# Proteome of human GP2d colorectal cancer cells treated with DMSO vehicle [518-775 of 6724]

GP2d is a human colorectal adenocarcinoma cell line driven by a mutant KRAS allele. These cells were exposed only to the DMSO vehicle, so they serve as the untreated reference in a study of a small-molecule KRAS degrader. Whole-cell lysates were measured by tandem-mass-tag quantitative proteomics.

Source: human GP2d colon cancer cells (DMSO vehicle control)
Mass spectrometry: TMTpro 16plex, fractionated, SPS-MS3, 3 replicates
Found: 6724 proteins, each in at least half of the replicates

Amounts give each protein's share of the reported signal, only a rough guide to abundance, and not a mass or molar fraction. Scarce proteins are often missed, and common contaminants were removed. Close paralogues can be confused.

518. MRPS9 – Small ribosomal subunit protein uS9m	0.043%
519. BLMH – Bleomycin hydrolase	0.043%
520. VAT1 – Synaptic vesicle membrane protein VAT-1 homolog	0.043%
521. UBA6 – Ubiquitin-like modifier-activating enzyme 6	0.043%
522. VWA8 – von Willebrand factor A domain-containing protein 8	0.043%
523. DIAPH1 – Protein diaphanous homolog 1	0.043%
524. PNPT1 – Polyribonucleotide nucleotidyltransferase 1, mitochondrial	0.043%
525. HSDL2 – Hydroxysteroid dehydrogenase-like protein 2	0.043%
526. RBM28 – RNA-binding protein 28	0.043%
527. ANP32B – Acidic leucine-rich nuclear phosphoprotein 32 family member B	0.043%
528. FDPS – Farnesyl pyrophosphate synthase	0.042%
529. OGDH – 2-oxoglutarate dehydrogenase complex component E1	0.042%
530. TJP2 – Tight junction protein 2	0.042%
531. KHDRBS1 – KH domain-containing, RNA-binding, signal transduction-associated protein 1	0.042%
532. SRP54 – Signal recognition particle subunit SRP54	0.042%
533. USP14 – Ubiquitin carboxyl-terminal hydrolase 14	0.042%
534. ABCF2 – ATP-binding cassette sub-family F member 2	0.042%
535. ERP44 – Endoplasmic reticulum resident protein 44	0.042%
536. ATP5MG – ATP synthase F(0) complex subunit g, mitochondrial	0.042%
537. SERBP1 – SERPINE1 mRNA-binding protein 1	0.042%
538. PSMA6 – Proteasome subunit alpha type-6	0.042%
539. ALDH1L1 – Cytosolic 10-formyltetrahydrofolate dehydrogenase	0.042%
540. DSTN – Destrin	0.042%
541. PRRC2C – Protein PRRC2C	0.042%
542. RNPS1 – RNA-binding protein with serine-rich domain 1	0.042%
543. NCKAP1 – Nck-associated protein 1	0.042%
544. AGR2 – Anterior gradient protein 2 homolog	0.042%
545. CSNK2A1/CSNK2A3 – Casein kinase II subunit alpha	0.042%
546. EIF2A – Eukaryotic translation initiation factor 2A	0.042%
547. SMC1A – Structural maintenance of chromosomes protein 1A	0.042%
548. DLD – Dihydrolipoyl dehydrogenase, mitochondrial	0.042%
549. NOL11 – Nucleolar protein 11	0.041%
550. UBA2 – SUMO-activating enzyme subunit 2	0.041%
551. NOLC1 – Nucleolar and coiled-body phosphoprotein 1	0.041%
552. SLC25A1 – Tricarboxylate transport protein, mitochondrial	0.041%
553. YARS1 – Tyrosine--tRNA ligase, cytoplasmic	0.041%
554. TOMM40 – Mitochondrial import receptor subunit TOM40 homolog	0.041%
555. SUB1 – Activated RNA polymerase II transcriptional coactivator p15	0.041%
556. SHMT2 – Serine hydroxymethyltransferase, mitochondrial	0.041%
557. SON – Protein SON	0.041%
558. RPSA – Small ribosomal subunit protein uS2	0.041%
559. GPHN – Gephyrin	0.041%
560. ITGB1 – Integrin beta-1	0.041%
561. GSS – Glutathione synthetase	0.04%
562. EFHD2 – EF-hand domain-containing protein D2	0.04%
563. AP2A1 – AP-2 complex subunit alpha-1	0.04%
564. UNC45A – Protein unc-45 homolog A	0.04%
565. PPAT – Amidophosphoribosyltransferase	0.04%
566. DDX46 – Probable ATP-dependent RNA helicase DDX46	0.04%
567. KRT20 – Keratin, type I cytoskeletal 20	0.04%
568. CSE1L – Exportin-2	0.04%
569. FAM120A – Constitutive coactivator of PPAR-gamma-like protein 1	0.04%
570. NLN – Neurolysin, mitochondrial	0.04%
571. CNN2 – Calponin-2	0.04%
572. HNRNPD – Heterogeneous nuclear ribonucleoprotein D0	0.04%
573. U2AF2 – Splicing factor U2AF 65 kDa subunit	0.04%
574. LUC7L3 – Luc7-like protein 3	0.04%
575. XPO5 – Exportin-5	0.04%
576. LARS2 – Leucine--tRNA ligase, mitochondrial	0.04%
577. PSMC6 – 26S proteasome regulatory subunit 10B	0.04%
578. PLAA – Phospholipase A-2-activating protein	0.04%
579. MANF – Mesencephalic astrocyte-derived neurotrophic factor	0.039%
580. DCTN1 – Dynactin subunit 1	0.039%
581. EPHA2 – Ephrin type-A receptor 2	0.039%
582. HSPA4L – Heat shock 70 kDa protein 4L	0.039%
583. ERO1A – ERO1-like protein alpha	0.039%
584. CCDC47 – PAT complex subunit CCDC47	0.039%
585. DDX42 – ATP-dependent RNA helicase DDX42	0.039%
586. MCM6 – DNA replication licensing factor MCM6	0.039%
587. PKP2 – Plakophilin-2	0.039%
588. ATP5PO – ATP synthase peripheral stalk subunit OSCP, mitochondrial	0.039%
589. SUCLA2 – Succinate--CoA ligase [ADP-forming] subunit beta, mitochondrial	0.039%
590. RPS16 – Small ribosomal subunit protein uS9	0.039%
591. PRDX6 – Peroxiredoxin-6	0.039%
592. HNRNPUL1 – Heterogeneous nuclear ribonucleoprotein U-like protein 1	0.039%
593. MYO1C – Unconventional myosin-Ic	0.039%
594. LAP3 – Cytosol aminopeptidase	0.039%
595. GPA33 – Cell surface A33 antigen	0.039%
596. RPS14 – Small ribosomal subunit protein uS11	0.039%
597. DRG1 – Developmentally-regulated GTP-binding protein 1	0.038%
598. HMGB3 – High mobility group protein B3	0.038%
599. ETF1 – Eukaryotic peptide chain release factor subunit 1	0.038%
600. AK2 – Adenylate kinase 2, mitochondrial	0.038%
601. RRM1 – Ribonucleoside-diphosphate reductase large subunit	0.038%
602. HNRNPA1/HNRNPA1L3/HNRNPA1L2 – Heterogeneous nuclear ribonucleoprotein A1	0.038%
603. KRT8 – Keratin, type II cytoskeletal 8	0.038%
604. NCBP1 – Nuclear cap-binding protein subunit 1	0.038%
605. USP5 – Ubiquitin carboxyl-terminal hydrolase 5	0.038%
606. TUBB – Tubulin beta chain	0.038%
607. HSD17B12 – Very-long-chain 3-oxoacyl-CoA reductase	0.038%
608. CLPX – ATP-dependent clpX-like chaperone, mitochondrial	0.038%
609. NUCB1 – Nucleobindin-1	0.038%
610. CAPZA1 – F-actin-capping protein subunit alpha-1	0.038%
611. RPL27A – Large ribosomal subunit protein uL15	0.038%
612. FBL – rRNA 2'-O-methyltransferase fibrillarin	0.038%
613. SUCLG1 – Succinate--CoA ligase [ADP/GDP-forming] subunit alpha, mitochondrial	0.038%
614. TOMM34 – Mitochondrial import receptor subunit TOM34	0.037%
615. CYB5R3 – NADH-cytochrome b5 reductase 3	0.037%
616. CCDC6 – Coiled-coil domain-containing protein 6	0.037%
617. TFAM – Transcription factor A, mitochondrial	0.037%
618. EHD4 – EH domain-containing protein 4	0.037%
619. SRPRB – Signal recognition particle receptor subunit beta	0.037%
620. LRRFIP1 – Leucine-rich repeat flightless-interacting protein 1	0.037%
621. NAA50 – N-alpha-acetyltransferase 50	0.037%
622. STT3B – Dolichyl-diphosphooligosaccharide--protein glycosyltransferase subunit STT3B	0.037%
623. ISYNA1 – Inositol-3-phosphate synthase 1	0.037%
624. MYH10 – Myosin-10	0.037%
625. YLPM1 – YLP motif-containing protein 1	0.037%
626. APEH – Acylamino-acid-releasing enzyme	0.037%
627. NUP93 – Nuclear pore complex protein Nup93	0.037%
628. SCP2 – Sterol carrier protein 2	0.036%
629. DDX27 – Probable ATP-dependent RNA helicase DDX27	0.036%
630. NASP – Nuclear autoantigenic sperm protein	0.036%
631. HSD17B10 – 3-hydroxyacyl-CoA dehydrogenase type-2	0.036%
632. AGL – Glycogen debranching enzyme	0.036%
633. DNM1L – Dynamin-1-like protein	0.036%
634. SAMM50 – Sorting and assembly machinery component 50 homolog	0.036%
635. HK1 – Hexokinase-1	0.036%
636. SEPTIN7 – Septin-7	0.036%
637. SRP68 – Signal recognition particle subunit SRP68	0.036%
638. TOP2A – DNA topoisomerase 2-alpha	0.036%
639. ETFA – Electron transfer flavoprotein subunit alpha, mitochondrial	0.036%
640. ACTR2 – Actin-related protein 2	0.036%
641. RPS28 – Small ribosomal subunit protein eS28	0.036%
642. HEXB – Beta-hexosaminidase subunit beta	0.036%
643. ABCE1 – ATP-binding cassette sub-family E member 1	0.036%
644. PHGDH – D-3-phosphoglycerate dehydrogenase	0.036%
645. PNN – Pinin	0.036%
646. PSMC2 – 26S proteasome regulatory subunit 7	0.036%
647. CCAR2 – Cell cycle and apoptosis regulator protein 2	0.036%
648. RAP1GDS1 – Rap1 GTPase-GDP dissociation stimulator 1	0.036%
649. PFN1 – Profilin-1	0.036%
650. EIF2B1 – Translation initiation factor eIF2B subunit alpha	0.035%
651. HSPB1 – Heat shock protein beta-1	0.035%
652. GORASP2 – Golgi reassembly-stacking protein 2	0.035%
653. TIMM44 – Mitochondrial import inner membrane translocase subunit TIM44	0.035%
654. PCNA – Proliferating cell nuclear antigen	0.035%
655. ARF4 – ADP-ribosylation factor 4	0.035%
656. STAT1 – Signal transducer and activator of transcription 1-alpha/beta	0.035%
657. GNPNAT1 – Glucosamine 6-phosphate N-acetyltransferase	0.035%
658. APEX1 – DNA repair nuclease/redox regulator APEX1	0.035%
659. DPP3 – Dipeptidyl peptidase 3	0.035%
660. ADSS2 – Adenylosuccinate synthetase isozyme 2	0.035%
661. PATL1 – Protein PAT1 homolog 1	0.035%
662. TOP2B – DNA topoisomerase 2-beta	0.035%
663. SEPTIN9 – Septin-9	0.035%
664. DNAJC3 – DnaJ homolog subfamily C member 3	0.035%
665. SMC4 – Structural maintenance of chromosomes protein 4	0.035%
666. NUP205 – Nuclear pore complex protein Nup205	0.035%
667. VSNL1 – Visinin-like protein 1	0.035%
668. GOLGA4 – Golgin subfamily A member 4	0.035%
669. CAPZA2 – F-actin-capping protein subunit alpha-2	0.035%
670. THUMPD1 – THUMP domain-containing protein 1	0.035%
671. NUP210 – Nuclear pore membrane glycoprotein 210	0.034%
672. MTREX – Exosome RNA helicase MTR4	0.034%
673. SNW1 – SNW domain-containing protein 1	0.034%
674. PSAP – Prosaposin	0.034%
675. USO1 – General vesicular transport factor p115	0.034%
676. RPL7 – Large ribosomal subunit protein uL30	0.034%
677. PCYOX1 – Prenylcysteine oxidase 1	0.034%
678. CNOT1 – CCR4-NOT transcription complex subunit 1	0.034%
679. ACTC1/ACTA2/ACTG2/… – Actin, alpha cardiac muscle 1	0.034%
680. SDF4 – 45 kDa calcium-binding protein	0.034%
681. HNRNPA3 – Heterogeneous nuclear ribonucleoprotein A3	0.034%
682. PPP2R1A – Serine/threonine-protein phosphatase 2A 65 kDa regulatory subunit A alpha isoform	0.034%
683. HSD17B11 – Estradiol 17-beta-dehydrogenase 11	0.034%
684. PDLIM1 – PDZ and LIM domain protein 1	0.034%
685. PDCD10 – Programmed cell death protein 10	0.034%
686. RPL21 – Large ribosomal subunit protein eL21	0.034%
687. MTA2 – Metastasis-associated protein MTA2	0.034%
688. DNAJB11 – DnaJ homolog subfamily B member 11	0.034%
689. HK2 – Hexokinase-2	0.034%
690. POR – NADPH--cytochrome P450 reductase	0.034%
691. AHSA1 – Activator of 90 kDa heat shock protein ATPase homolog 1	0.034%
692. GOT1 – Aspartate aminotransferase, cytoplasmic	0.033%
693. ARPC2 – Actin-related protein 2/3 complex subunit 2	0.033%
694. RPL14 – Large ribosomal subunit protein eL14	0.033%
695. ACIN1 – Apoptotic chromatin condensation inducer in the nucleus	0.033%
696. TMEM43 – Transmembrane protein 43	0.033%
697. GLS – Glutaminase kidney isoform, mitochondrial	0.033%
698. LTA4H – Leukotriene A-4 hydrolase	0.033%
699. THOP1 – Thimet oligopeptidase	0.033%
700. RPL13 – Large ribosomal subunit protein eL13	0.033%
701. EIF4B – Eukaryotic translation initiation factor 4B	0.033%
702. AP3B1 – AP-3 complex subunit beta-1	0.033%
703. SRPK1 – SRSF protein kinase 1	0.033%
704. ZMPSTE24 – CAAX prenyl protease 1 homolog	0.033%
705. CTH – Cystathionine gamma-lyase	0.033%
706. MCAT – Malonyl-CoA-acyl carrier protein transacylase, mitochondrial	0.033%
707. YME1L1 – ATP-dependent zinc metalloprotease YME1L1	0.033%
708. SUPV3L1 – ATP-dependent RNA helicase SUPV3L1, mitochondrial	0.033%
709. MCM5 – DNA replication licensing factor MCM5	0.033%
710. RAD50 – DNA repair protein RAD50	0.033%
711. SEC23B – Protein transport protein Sec23B	0.033%
712. EHD1 – EH domain-containing protein 1	0.032%
713. CSNK2A2 – Casein kinase II subunit alpha'	0.032%
714. PGM2 – Phosphopentomutase	0.032%
715. SRRM2 – Serine/arginine repetitive matrix protein 2	0.032%
716. GRPEL1 – GrpE protein homolog 1, mitochondrial	0.032%
717. PDAP1 – 28 kDa heat- and acid-stable phosphoprotein	0.032%
718. GLO1 – Lactoylglutathione lyase	0.032%
719. SPTBN2 – Spectrin beta chain, non-erythrocytic 2	0.032%
720. CHORDC1 – Cysteine and histidine-rich domain-containing protein 1	0.032%
721. KHSRP – Far upstream element-binding protein 2	0.032%
722. HPRT1 – Hypoxanthine-guanine phosphoribosyltransferase	0.032%
723. GBF1 – Golgi-specific brefeldin A-resistance guanine nucleotide exchange factor 1	0.032%
724. TP53BP1 – TP53-binding protein 1	0.032%
725. SLC25A3 – Solute carrier family 25 member 3	0.032%
726. CPSF6 – Cleavage and polyadenylation specificity factor subunit 6	0.032%
727. SUPT5H – Transcription elongation factor SPT5	0.032%
728. PLXNB2 – Plexin-B2	0.032%
729. DYNC1LI1 – Cytoplasmic dynein 1 light intermediate chain 1	0.032%
730. ABCC1 – Multidrug resistance-associated protein 1	0.032%
731. NAE1 – NEDD8-activating enzyme E1 regulatory subunit	0.032%
732. PSMB6 – Proteasome subunit beta type-6	0.032%
733. SEC23IP – SEC23-interacting protein	0.032%
734. CSNK2B – Casein kinase II subunit beta	0.031%
735. BAG6 – Large proline-rich protein BAG6	0.031%
736. CISD1 – CDGSH iron-sulfur domain-containing protein 1	0.031%
737. MAT2B – Methionine adenosyltransferase 2 subunit beta	0.031%
738. TBC1D4 – TBC1 domain family member 4	0.031%
739. RRM2 – Ribonucleoside-diphosphate reductase subunit M2	0.031%
740. ESYT1 – Extended synaptotagmin-1	0.031%
741. NUP155 – Nuclear pore complex protein Nup155	0.031%
742. PSMC1 – 26S proteasome regulatory subunit 4	0.031%
743. STAT3 – Signal transducer and activator of transcription 3	0.031%
744. NUP98 – Nuclear pore complex protein Nup98-Nup96	0.031%
745. VPS29 – Vacuolar protein sorting-associated protein 29	0.031%
746. PRDX3 – Thioredoxin-dependent peroxide reductase, mitochondrial	0.031%
747. RAB21 – Ras-related protein Rab-21	0.031%
748. MAPK1 – Mitogen-activated protein kinase 1	0.031%
749. SMCHD1 – Structural maintenance of chromosomes flexible hinge domain-containing protein 1	0.031%
750. G3BP1 – Ras GTPase-activating protein-binding protein 1	0.031%
751. NDUFV1 – NADH dehydrogenase [ubiquinone] flavoprotein 1, mitochondrial	0.031%
752. MRPS22 – Small ribosomal subunit protein mS22	0.031%
753. DNAJC8 – DnaJ homolog subfamily C member 8	0.031%
754. SORD – Sorbitol dehydrogenase	0.03%
755. AP2B1 – AP-2 complex subunit beta	0.03%
756. PRDX4 – Peroxiredoxin-4	0.03%
757. TECR – Very-long-chain enoyl-CoA reductase	0.03%
758. SARNP – SAP domain-containing ribonucleoprotein	0.03%
759. MOGS – Mannosyl-oligosaccharide glucosidase	0.03%
760. RCN2 – Reticulocalbin-2	0.03%
761. EEF1D – Elongation factor 1-delta	0.03%
762. BRD4 – Bromodomain-containing protein 4	0.03%
763. NUP214 – Nuclear pore complex protein Nup214	0.03%
764. RRP1B – Ribosomal RNA processing protein 1 homolog B	0.03%
765. POLR1A – DNA-directed RNA polymerase I subunit RPA1	0.03%
766. EHHADH – Peroxisomal bifunctional enzyme	0.03%
767. GTF2F2 – General transcription factor IIF subunit 2	0.03%
768. AKR1A1 – Aldo-keto reductase family 1 member A1	0.03%
769. DBI – Acyl-CoA-binding protein	0.03%
770. UFL1 – E3 UFM1-protein ligase 1	0.03%
771. PTGES3 – Prostaglandin E synthase 3	0.03%
772. HARS1 – Histidine--tRNA ligase, cytoplasmic	0.03%
773. DDX39A – ATP-dependent RNA helicase DDX39A	0.03%
774. POLR2A – DNA-directed RNA polymerase II subunit RPB1	0.03%
775. RPL31 – Large ribosomal subunit protein eL31	0.03%